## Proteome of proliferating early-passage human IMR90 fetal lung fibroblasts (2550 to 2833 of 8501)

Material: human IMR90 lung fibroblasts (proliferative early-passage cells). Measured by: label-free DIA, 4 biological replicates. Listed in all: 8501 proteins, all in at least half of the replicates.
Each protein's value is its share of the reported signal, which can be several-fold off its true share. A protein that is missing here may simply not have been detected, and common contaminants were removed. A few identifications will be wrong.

| symbol | share (ppm) | detected in |
| --- | --- | --- |
| DOCK5 | 39 | 4/4 |
| POLE | 39 | 4/4 |
| RINT1 | 39 | 4/4 |
| ACOX1 | 39 | 4/4 |
| STRN3 | 39 | 4/4 |
| HSPA12A | 39 | 4/4 |
| NIT2 | 39 | 4/4 |
| LANCL1 | 39 | 4/4 |
| MYO5A | 39 | 4/4 |
| USP47 | 39 | 4/4 |
| NAXE | 39 | 4/4 |
| PHAX | 39 | 4/4 |
| MGAT2 | 39 | 4/4 |
| JCAD | 39 | 4/4 |
| CSTF2T | 39 | 4/4 |
| CHTOP | 39 | 4/4 |
| NUCB1 | 39 | 4/4 |
| CEPT1 | 39 | 4/4 |
| TMEM47 | 39 | 4/4 |
| SH3RF1 | 39 | 4/4 |
| SPAG9 | 39 | 4/4 |
| CPT1A | 39 | 4/4 |
| DDR2 | 39 | 4/4 |
| PREPL | 39 | 4/4 |
| MARCHF5 | 39 | 4/4 |
| SLTM | 39 | 4/4 |
| GOPC | 39 | 4/4 |
| PDS5B | 39 | 4/4 |
| PURA | 39 | 4/4 |
| PPP4R1 | 39 | 4/4 |
| NEMF | 39 | 4/4 |
| SMNDC1 | 39 | 4/4 |
| VPS51 | 39 | 4/4 |
| NAPG | 39 | 4/4 |
| ITGB5 | 39 | 4/4 |
| GIT1 | 39 | 4/4 |
| PTGES2 | 39 | 4/4 |
| CSTF1 | 39 | 4/4 |
| DAGLB | 39 | 4/4 |
| JPT2 | 39 | 4/4 |
| PITPNA | 39 | 4/4 |
| RBM28 | 38 | 4/4 |
| PDIA5 | 38 | 4/4 |
| BYSL | 38 | 4/4 |
| MRPL37 | 38 | 4/4 |
| TATDN1 | 38 | 4/4 |
| POLDIP2 | 38 | 4/4 |
| RAF1 | 38 | 4/4 |
| ATP13A1 | 38 | 4/4 |
| HMGCS1 | 38 | 4/4 |
| TMEM245 | 38 | 4/4 |
| PRPF31 | 38 | 4/4 |
| MAN2A1 | 38 | 4/4 |
| SNF8 | 38 | 4/4 |
| SMARCA1 | 38 | 4/4 |
| EXOC2 | 38 | 4/4 |
| MRPS30 | 38 | 4/4 |
| GALNT6 | 38 | 4/4 |
| MSMO1 | 38 | 4/4 |
| GLE1 | 38 | 4/4 |
| SDF2 | 38 | 4/4 |
| GIGYF2 | 38 | 4/4 |
| GTF2F2 | 38 | 4/4 |
| RBFOX2 | 38 | 4/4 |
| DDX50 | 38 | 4/4 |
| PIP5K1C | 38 | 4/4 |
| GALNT5 | 38 | 4/4 |
| AHCTF1 | 38 | 4/4 |
| WDR18 | 38 | 4/4 |
| ATP6AP2 | 38 | 4/4 |
| TCF25 | 38 | 4/4 |
| MRPL49 | 38 | 4/4 |
| MZT2B | 38 | 4/4 |
| NDUFC2 | 38 | 4/4 |
| MRPL28 | 38 | 4/4 |
| EPS8 | 38 | 4/4 |
| RIPK1 | 38 | 4/4 |
| SUPV3L1 | 38 | 4/4 |
| PIGS | 38 | 4/4 |
| DPP9 | 38 | 4/4 |
| UTP4 | 38 | 4/4 |
| EIF2B3 | 38 | 4/4 |
| TCAF1 | 38 | 4/4 |
| ACD | 38 | 4/4 |
| RBM6 | 38 | 4/4 |
| IFT25 | 38 | 4/4 |
| GUK1 | 38 | 4/4 |
| BID | 38 | 4/4 |
| SEC14L1 | 38 | 4/4 |
| CHD3 | 38 | 4/4 |
| NOL11 | 38 | 4/4 |
| SUMF2 | 38 | 4/4 |
| TMBIM1 | 38 | 4/4 |
| RABGGTA | 37 | 4/4 |
| TOR4A | 37 | 4/4 |
| LAS1L | 37 | 4/4 |
| TMX4 | 37 | 4/4 |
| UBE2R2 | 37 | 4/4 |
| FYCO1 | 37 | 4/4 |
| BAZ2A | 37 | 4/4 |
| GEMIN5 | 37 | 4/4 |
| BCAT2 | 37 | 4/4 |
| POLR2A | 37 | 4/4 |
| CSK | 37 | 4/4 |
| VKORC1 | 37 | 4/4 |
| SERF2 | 37 | 4/4 |
| IER3IP1 | 37 | 4/4 |
| CRABP2 | 37 | 4/4 |
| RNF114 | 37 | 4/4 |
| TSFM | 37 | 4/4 |
| APOL2 | 37 | 4/4 |
| EMG1 | 37 | 4/4 |
| SLC38A1 | 37 | 4/4 |
| NIPSNAP2 | 37 | 4/4 |
| GBP1 | 37 | 4/4 |
| CSNK1E | 37 | 4/4 |
| WIZ | 37 | 4/4 |
| UTP15 | 37 | 4/4 |
| FHIP2A | 37 | 4/4 |
| DPY19L1 | 37 | 4/4 |
| CTPS2 | 37 | 4/4 |
| FAHD2A | 37 | 4/4 |
| JUP | 37 | 4/4 |
| PHLDA1 | 37 | 4/4 |
| TEX10 | 37 | 4/4 |
| SLC38A7 | 37 | 4/4 |
| CDC34 | 37 | 4/4 |
| KNL1 | 37 | 4/4 |
| SDF4 | 37 | 4/4 |
| DDX20 | 37 | 4/4 |
| HINT3 | 37 | 4/4 |
| SRPK2 | 37 | 4/4 |
| CDKN1A | 37 | 4/4 |
| PRP4K | 37 | 4/4 |
| CUX1 | 37 | 4/4 |
| FNDC3B | 37 | 4/4 |
| RBPJ | 37 | 4/4 |
| MRPL15 | 37 | 4/4 |
| LAMB2 | 37 | 4/4 |
| TTC4 | 37 | 4/4 |
| MOV10 | 37 | 4/4 |
| THUMPD1 | 37 | 4/4 |
| MAST2 | 37 | 4/4 |
| SIDT2 | 37 | 4/4 |
| PRNP | 37 | 4/4 |
| CHCHD2/CHCHD2P9 | 37 | 4/4 |
| PSPH | 36 | 4/4 |
| CD248 | 36 | 4/4 |
| POLRMT | 36 | 4/4 |
| NPTX1 | 36 | 4/4 |
| UBE2H | 36 | 4/4 |
| SLC4A2 | 36 | 4/4 |
| PATL1 | 36 | 4/4 |
| ZC3H7A | 36 | 4/4 |
| NUBP1 | 36 | 4/4 |
| ALG5 | 36 | 4/4 |
| THYN1 | 36 | 4/4 |
| RAB9A | 36 | 4/4 |
| ALG1 | 36 | 4/4 |
| KIF4A | 36 | 4/4 |
| GSDME | 36 | 4/4 |
| RBM33 | 36 | 4/4 |
| LYPLA1 | 36 | 4/4 |
| CTSZ | 36 | 4/4 |
| PFDN1 | 36 | 4/4 |
| DDB2 | 36 | 4/4 |
| ATOX1 | 36 | 4/4 |
| OSBPL11 | 36 | 4/4 |
| CDK2 | 36 | 4/4 |
| WDR5 | 36 | 4/4 |
| SEC16A | 36 | 4/4 |
| RAB8B | 36 | 4/4 |
| SUN1 | 36 | 4/4 |
| RFC4 | 36 | 4/4 |
| METTL3 | 36 | 4/4 |
| NAA25 | 36 | 4/4 |
| MRPL58 | 36 | 4/4 |
| NECTIN2 | 36 | 4/4 |
| NTM | 36 | 4/4 |
| COL5A1 | 36 | 4/4 |
| PIP5K1A | 36 | 4/4 |
| TSC22D4 | 36 | 4/4 |
| INTS9 | 36 | 4/4 |
| UAP1L1 | 36 | 4/4 |
| SEMA7A | 36 | 4/4 |
| APOOL | 36 | 4/4 |
| DNAJB2 | 36 | 4/4 |
| POLR1E | 35 | 4/4 |
| QDPR | 35 | 4/4 |
| RMC1 | 35 | 4/4 |
| STX8 | 35 | 4/4 |
| ACP2 | 35 | 4/4 |
| CHP1 | 35 | 4/4 |
| SLC17A5 | 35 | 4/4 |
| LSG1 | 35 | 4/4 |
| EXOC1 | 35 | 4/4 |
| ABHD10 | 35 | 4/4 |
| AFDN | 35 | 4/4 |
| GPSM1 | 35 | 4/4 |
| PPP2R5A | 35 | 4/4 |
| LRSAM1 | 35 | 4/4 |
| MAP3K20 | 35 | 4/4 |
| ITPR2 | 35 | 4/4 |
| ACSL1 | 35 | 4/4 |
| NUDCD3 | 35 | 4/4 |
| DNAJC10 | 35 | 4/4 |
| ESYT2 | 35 | 4/4 |
| MRPS35 | 35 | 4/4 |
| MRPL3 | 35 | 4/4 |
| MFN2 | 35 | 4/4 |
| MXRA7 | 35 | 4/4 |
| COL3A1 | 35 | 4/4 |
| KIF2C | 35 | 4/4 |
| GALE | 35 | 4/4 |
| EMC8 | 35 | 4/4 |
| TP53BP1 | 35 | 4/4 |
| PEX3 | 35 | 4/4 |
| PPIL1 | 35 | 4/4 |
| MAP1S | 35 | 4/4 |
| DCPS | 35 | 4/4 |
| FOXK2 | 35 | 4/4 |
| DYNLT1 | 35 | 4/4 |
| TBCE | 35 | 4/4 |
| SGTA | 35 | 4/4 |
| MTERF3 | 35 | 4/4 |
| SLC4A7 | 35 | 4/4 |
| ITPA | 35 | 4/4 |
| DAP3 | 35 | 4/4 |
| ARAP1 | 35 | 4/4 |
| ZPR1 | 35 | 4/4 |
| ZNF579 | 35 | 4/4 |
| LAMTOR4 | 35 | 4/4 |
| SRCAP | 35 | 4/4 |
| MRPS18A | 34 | 4/4 |
| DSE | 34 | 4/4 |
| SOS1 | 34 | 4/4 |
| TOMM7 | 34 | 4/4 |
| CREB1 | 34 | 4/4 |
| TMEM63B | 34 | 4/4 |
| MRPL39 | 34 | 4/4 |
| CBX8 | 34 | 4/4 |
| SMARCC2 | 34 | 4/4 |
| VASN | 34 | 4/4 |
| HSPA4L | 34 | 4/4 |
| ARMT1 | 34 | 4/4 |
| LYN | 34 | 4/4 |
| NAV3 | 34 | 4/4 |
| EI24 | 34 | 4/4 |
| GTPBP1 | 34 | 4/4 |
| GAPVD1 | 34 | 4/4 |
| IMP3 | 34 | 4/4 |
| HACD2 | 34 | 4/4 |
| SLK | 34 | 4/4 |
| MRI1 | 34 | 4/4 |
| DNPH1 | 34 | 4/4 |
| SCYL2 | 34 | 4/4 |
| PRCC | 34 | 4/4 |
| STAT6 | 34 | 4/4 |
| MIPOL1 | 34 | 3/4 |
| SLC25A10 | 34 | 4/4 |
| PCID2 | 34 | 4/4 |
| CDC73 | 34 | 4/4 |
| TNPO2 | 34 | 4/4 |
| NOP10 | 34 | 4/4 |
| LSM2 | 34 | 4/4 |
| UTP18 | 34 | 4/4 |
| SNX27 | 34 | 4/4 |
| GNL2 | 34 | 4/4 |
| AACS | 34 | 4/4 |
| HIP1 | 34 | 4/4 |
| SMARCB1 | 34 | 4/4 |
| MRPL27 | 34 | 4/4 |
| RAD50 | 34 | 4/4 |
| DTD1 | 34 | 4/4 |
| RPS6KA3 | 34 | 4/4 |
| BABAM1 | 34 | 4/4 |
| POLR2G | 34 | 4/4 |
| SGSH | 34 | 4/4 |
| PCCA | 34 | 4/4 |
| COPG2 | 34 | 4/4 |
| LSM1 | 34 | 4/4 |
| TUSC3 | 34 | 4/4 |
| DLG5 | 34 | 4/4 |
| AQR | 34 | 4/4 |